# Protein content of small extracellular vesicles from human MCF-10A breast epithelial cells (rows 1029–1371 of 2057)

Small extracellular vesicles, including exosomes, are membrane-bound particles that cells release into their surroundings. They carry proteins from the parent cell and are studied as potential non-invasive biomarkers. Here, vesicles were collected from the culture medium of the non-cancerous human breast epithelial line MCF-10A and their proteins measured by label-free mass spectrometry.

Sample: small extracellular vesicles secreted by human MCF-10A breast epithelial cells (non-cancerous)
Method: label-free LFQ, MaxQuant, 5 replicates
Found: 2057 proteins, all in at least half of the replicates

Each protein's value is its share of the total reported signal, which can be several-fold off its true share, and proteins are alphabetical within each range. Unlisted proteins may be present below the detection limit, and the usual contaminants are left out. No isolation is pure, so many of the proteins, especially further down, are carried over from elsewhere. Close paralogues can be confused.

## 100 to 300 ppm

| gene name | annotated in |
| --- | --- |
| ANK3 |  |
| COL7A1 | secreted and extracellular space |
| DCTN1 | cytoplasm and cytoskeleton |
| DYNC1I2 | cytoplasm and cytoskeleton |
| EIF3K | nucleus and cytoplasm |
| EPB41L4A | cytoplasm and cytoskeleton |
| FBXO2 | cytoplasm and microsome membrane |
| FHL2 | cytoplasm and nucleus |
| GLYATL2 | endoplasmic reticulum |
| GOT2 | mitochondrion and cell membrane |
| GSPT1/GSPT2 |  |
| KARS1 | cytoplasm and cytosol |
| KTN1 | endoplasmic reticulum |
| MAPK1 | cytoplasm and cytoskeleton |
| MAPRE1 | cytoplasm and cytoskeleton |
| MPZL1 | membrane |
| MYH10 | cell projection and lamellipodium |
| NCK1 | cytoplasm and endoplasmic reticulum |
| NIT2 | cytoplasm |
| NUCKS1 | nucleus and chromosome |
| OLFM4 | secreted and extracellular space |
| OSBP | cytoplasm and cytosol |
| PLD2 | cell membrane |
| PRKACA | cytoplasm and cell membrane |
| PSMD1 |  |
| PTK7 | membrane and cell junction |
| PTP4A1 | cell membrane and early endosome |
| RAB25 | cell membrane and cytoplasmic vesicle |
| RABGGTA |  |
| RANGAP1 | cytoplasm and nucleus |
| RHBDF2 | endoplasmic reticulum and cell membrane |
| SEC14L2 | cytoplasm and nucleus |
| SNX6 | early endosome and early endosome membrane |
| STAT3 | cytoplasm and nucleus |
| STK10 | cell membrane |
| SUGT1 | cytoplasm and nucleus |
| TSPAN9 | membrane |
| TTLL12 | cytoplasm and midbody |
| TXNIP | cytoplasm and nucleus |
| U2AF2 | nucleus |
| UBQLN1 | cytoplasm and nucleus |
| UCHL3 | cytoplasm |
| YARS1 | cytoplasm and nucleus |

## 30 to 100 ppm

| gene name | annotated in |
| --- | --- |
| ABCE1 | cytoplasm and mitochondrion |
| ACO1 | cytoplasm and cytosol |
| ACP1 | cytoplasm |
| ACSS2 | cytoplasm and cytosol |
| ADD1 | cytoplasm and cytoskeleton |
| ADD3 | cytoplasm and cytoskeleton |
| ADGRG6 | cell membrane |
| ADGRL2 | postsynaptic cell membrane |
| ADPRS | nucleus and cytoplasm |
| AHSA1 | cytoplasm and cytosol |
| ALOX15B | nucleus and cytoplasm |
| ANKFY1 | cytoplasm and endosome membrane |
| ANKRD13A | cell membrane and late endosome |
| ANP32A | nucleus and cytoplasm |
| AP1G1 | Golgi and cytoplasmic vesicle |
| AP1M1 | Golgi and cytoplasmic vesicle |
| AP2A2 | cell membrane and membrane |
| AP3D1 | cytoplasm and Golgi |
| AP3M1 | Golgi and cytoplasmic vesicle membrane |
| AP3S1 | Golgi and cytoplasmic vesicle membrane |
| APEX1 | nucleus and nucleolus |
| ARHGAP18 | cytoplasm |
| ARL15 |  |
| ARL3 | Golgi and cytoplasm |
| ATP11A | cell membrane and early endosome |
| ATP5F1B | mitochondrion |
| ATP6V1D | membrane and cytoplasmic vesicle |
| ATRN | cell membrane and secreted |
| B2R6D4 |  |
| B4DUA3 |  |
| B4E2V3 |  |
| BANF1 | nucleus and chromosome |
| BBOX1 | cytoplasm |
| BOLA2 | cytoplasm and nucleus |
| BST2 | Golgi and cell membrane |
| BTF3 |  |
| BTF3L4 |  |
| BTN2A1 | membrane |
| BTN3A3 | cell membrane |
| C4A | secreted and synapse |
| CAPN5 |  |
| CARMIL1 | cytoplasm and cytoskeleton |
| CARS1 | cytoplasm |
| CC2D1B | nucleus |
| CCM2 | cytoplasm |
| CD2AP | cytoplasm and cytoskeleton |
| CDH13 | cell membrane and cytoplasm |
| CDH3 | cell membrane |
| CGN | cell junction and tight junction |
| CLINT1 | cytoplasm and perinuclear region |
| CNNM3 | cell membrane |
| CNOT1 | cytoplasm and p-body |
| CNOT9 | nucleus and cytoplasm |
| COMT | cytoplasm and cell membrane |
| COPE | cytoplasm and Golgi |
| COPS3 | cytoplasm and nucleus |
| COPS4 | cytoplasm and nucleus |
| COPZ1 | cytoplasm and Golgi |
| CPM | cell membrane |
| CPNE8 |  |
| CRKL |  |
| CSNK2A1/CSNK2A3 | nucleus |
| CSNK2B | nucleus |
| CUL1 |  |
| CUL3 | nucleus and Golgi |
| CXADR | cell membrane and basolateral cell membrane |
| CYB5R3 | endoplasmic reticulum and mitochondrion |
| CYSTM1 | membrane |
| DCTN2 | cytoplasm and cytoskeleton |
| DDAH2 | cytoplasm and mitochondrion |
| DDB1 | cytoplasm and nucleus |
| DDR1 | cell membrane and secreted |
| DDX1 | nucleus and cytoplasm |
| DERA | cytoplasm and cytoplasmic granule |
| DHX15 | nucleus and nucleolus |
| DIABLO | mitochondrion and cytoplasm |
| DIP2A | cell membrane and mitochondrion |
| DLG3 |  |
| DNASE1L1 | endoplasmic reticulum |
| DNM1L | cytoplasm and cytosol |
| DNPEP | cytoplasm |
| DOCK9 | endomembrane system |
| DPYSL3 | cytoplasm and cell projection |
| DYNLL2 | cytoplasm and cytoskeleton |
| DYNLRB1/DYNLRB2 | cytoplasm and cytoskeleton |
| ECHDC1 | cytoplasm and cytosol |
| EDF1 | cytoplasm and nucleus |
| EEF1E1 | cytoplasm and cytosol |
| EIF1 | cytoplasm |
| EIF1AX/EIF1AY | cytoplasm |
| EIF2B1 | cytoplasm and cytosol |
| EIF3D | cytoplasm |
| EIF3G | cytoplasm and nucleus |
| EIF3M | cytoplasm |
| EIF5B | cytoplasm |
| ELMO3 | cytoplasm |
| EMB | cell membrane and synapse |
| ENAH | cytoplasm and cytoskeleton |
| ENTPD2 | cell membrane and endoplasmic reticulum |
| EPB41L5 | cytoplasm and cell junction |
| EPPK1 | cytoplasm and cytoskeleton |
| ERH | nucleus |
| ESYT1 | endoplasmic reticulum and cell membrane |
| EXOC7 | cytoplasm and cytosol |
| FARP1 | cell membrane and synapse |
| FGFBP1 | secreted and extracellular space |
| FH | mitochondrion and cytoplasm |
| FKBP3 | nucleus |
| FMNL2 | cytoplasm |
| FUBP1 | nucleus |
| G3BP1 | cytoplasm and cytosol |
| GALE |  |
| GALK1 |  |
| GFPT1 |  |
| GGCT |  |
| GLRX3 | cytoplasm and cytosol |
| GMPPA | cytoplasm |
| GMPPB | cytoplasm |
| GMPR2 |  |
| GORASP2 | Golgi and endoplasmic reticulum |
| GPD1L | cytoplasm |
| GPM6B | cell membrane |
| HERC4 | cytoplasm and cytosol |
| HINT3 | cytoplasm and nucleus |
| HLA-F | cell membrane and early endosome membrane |
| HNRNPC | nucleus |
| HPCAL1/HPCA | membrane |
| HSPA9 | mitochondrion and nucleus |
| HSPE1 | mitochondrion |
| HSPE1-MOB4 |  |
| HTATIP2 | cytoplasm |
| HUWE1 | cytoplasm and nucleus |
| HYCC1 | cytoplasm and cytosol |
| IDE | cytoplasm and cytosol |
| ILK | cell junction and focal adhesion |
| IMPA1 | cytoplasm |
| INPP1 |  |
| IPO5 | cytoplasm and nucleus |
| IPO7 | cytoplasm and nucleus |
| ITM2B | Golgi and cell membrane |
| ITPA | cytoplasm |
| JAK1 | endomembrane system |
| KCTD3 | cell membrane |
| KEAP1 | cytoplasm and nucleus |
| KIF13B | cytoplasm and cytoskeleton |
| KLC1 | cell projection and growth cone |
| KPNA6/KPNA5 |  |
| LAD1 | secreted and extracellular space |
| LGALS9/LGALS9C/LGALS9B | cytoplasm and nucleus |
| LIMS1 |  |
| LMO7 |  |
| LPP | nucleus and cytoplasm |
| LRATD2 |  |
| LRRC8E | cell membrane and endoplasmic reticulum |
| MACF1 | cytoplasm and cytoskeleton |
| MAT2A |  |
| MAT2B |  |
| MGRN1 | early endosome and cytoplasm |
| MINDY1 |  |
| MIX23 |  |
| NAA15 |  |
| NAPG | membrane and Golgi |
| NCL | nucleus and nucleolus |
| NDRG3 |  |
| NECTIN2 | cell membrane |
| NF2 | cell projection and filopodium membrane |
| NIT1 | mitochondrion and cytoplasm |
| NOL3 | nucleus and nucleolus |
| NQO1 | cytoplasm and cytosol |
| NSFL1C | nucleus and Golgi |
| NT5C2 | cytoplasm and cytosol |
| NT5E | cell membrane |
| NUDC | cytoplasm and cytoskeleton |
| OCC1 |  |
| OPA1 | mitochondrion |
| PARP4 | cytoplasm and nucleus |
| PARVA | cell junction and focal adhesion |
| PCBD1 | cytoplasm and nucleus |
| PCDH1 | cell junction and cell membrane |
| PCNA | nucleus |
| PDCD4 | nucleus and cytoplasm |
| PDIA6 | endoplasmic reticulum and cell membrane |
| PEF1 | cytoplasm and endoplasmic reticulum |
| PEPD |  |
| PFDN2 | nucleus and cytoplasm |
| PIP4K2C | endoplasmic reticulum and cytoplasm |
| PIP5K1A | cell membrane and cytoplasm |
| PKP2 | nucleus and cell junction |
| PLD1 | cytoplasm and perinuclear region |
| PLSCR4 | cell membrane and nucleus |
| PPA2 | mitochondrion |
| PPCS |  |
| PPIC | cytoplasm |
| PPIL1 | nucleus |
| PPP1R7 | nucleus |
| PPP2R5A | cytoplasm and nucleus |
| PPP2R5D | cytoplasm and nucleus |
| PPP2R5E | cytoplasm |
| PRKAG1 |  |
| PRKCD | cytoplasm and perinuclear region |
| PRMT1 | nucleus and nucleoplasm |
| PRMT5 | cytoplasm and nucleus |
| PROCR | membrane |
| PROM1 | apical cell membrane and cell projection |
| PSAP | lysosome and secreted |
| PSMC3 | cytoplasm and nucleus |
| PSMD10 | cytoplasm and nucleus |
| PTGES | membrane and cytoplasm |
| PTGES2 | Golgi and cytoplasm |
| PTGR1 | cytoplasm |
| PTPN11 | cytoplasm and nucleus |
| PVR | cell membrane and secreted |
| PXN | cytoplasm and cytoskeleton |
| QARS1 | cytoplasm and cytosol |
| QDPR |  |
| RAB18 | endoplasmic reticulum and Golgi |
| RAB22A | endosome membrane and cell membrane |
| RAB34 | cytoplasm and Golgi |
| RAB4A | membrane and cytoplasm |
| RASA1 | cytoplasm |
| RGS20 | membrane and nucleus |
| RHOD | cell membrane and early endosome |
| RHPN2 | cytoplasm and perinuclear region |
| RMDN1 | cytoplasm and cytoskeleton |
| RO60 | cytoplasm |
| RPS15 | cytoplasm |
| RSU1 |  |
| RTKN |  |
| RTN4 | endoplasmic reticulum and cell membrane |
| RTRAF | nucleus and cytoplasm |
| SBDS | cytoplasm and nucleus |
| SCEL | cytoplasm and membrane |
| SERPINB13 | cytoplasm |
| SFRP1 | secreted |
| SGTA | cytoplasm and nucleus |
| SH2D4A | cytoplasm |
| SH3GLB1 | cytoplasm and Golgi |
| SIRPA/SIRPB1 | membrane |
| SLC12A6/SLC12A4 | cell membrane and basolateral cell membrane |
| SLC13A2 | apical cell membrane |
| SLC16A7 | cell membrane and basolateral cell membrane |
| SLC29A1 | basolateral cell membrane and apical cell membrane |
| SLC2A1 | cell membrane and melanosome |
| SLC39A10 | cell membrane and apical cell membrane |
| SLC39A6 | cell membrane and cell projection |
| SLC43A3 | basolateral cell membrane |
| SLC4A2 | apical cell membrane and basolateral cell membrane |
| SLC5A1 | apical cell membrane |
| SMS |  |
| SNRPA | nucleus |
| SNRPD3 | cytoplasm and cytosol |
| SNX17 | cytoplasm and early endosome |
| SPR | cytoplasm |
| SRGAP2/SRGAP2B/SRGAP2C | cell membrane and cell projection |
| SRP14 | cytoplasm |
| SSH3 | cytoplasm and cytoskeleton |
| STAT6 | cytoplasm and nucleus |
| STK38 | nucleus and cytoplasm |
| STUB1 | cytoplasm and nucleus |
| SUSD2 | cell membrane |
| SWAP70 | cytoplasm and cell membrane |
| SYNGR2 | cytoplasmic vesicle membrane and cytoplasmic vesicle |
| SYTL1 | cell membrane |
| SYTL2 | cytoplasm and cell membrane |
| TARDBP | nucleus and cytoplasm |
| TFRC | cell membrane and melanosome |
| TGFBI | secreted and extracellular space |
| THBD | membrane |
| TMED9 | endoplasmic reticulum and Golgi |
| TMEM165 | Golgi |
| TMEM51 | membrane |
| TNC |  |
| TNPO1 | cytoplasm and nucleus |
| TRAPPC3 | Golgi and endoplasmic reticulum |
| TRIM25 | cytoplasm and stress granule |
| TRIP10 | cytoplasm and cytoskeleton |
| TRIP6 | cytoplasm and cytoskeleton |
| TRPM4 | cell membrane and endoplasmic reticulum |
| TSN | cytoplasm and nucleus |
| TSPAN15 | cell membrane and late endosome membrane |
| TSPAN4 | cell membrane |
| TSPAN6 | membrane |
| TTC7A | cytoplasm and cell membrane |
| TTYH3 | cell membrane |
| TWF2 | cytoplasm and cytoskeleton |
| UBE2Z | cytoplasm and nucleus |
| UBL5 | cytoplasm and nucleus |
| UBTD2 | cytoplasm |
| UBXN1 | cytoplasm |
| UFC1 |  |
| UFM1 | nucleus and cytoplasm |
| USO1 | cytoplasm and cytosol |
| VANGL1 | cell membrane |
| VBP1 | cytoplasm and nucleus |
| VPS36 | cytoplasm and endosome |
| VPS37C | late endosome membrane |
| VWA5A |  |
| XPO7 | cytoplasm and nucleus |
| ZNF185 | cytoplasm and cytoskeleton |
| ZYX | cytoplasm and cytoskeleton |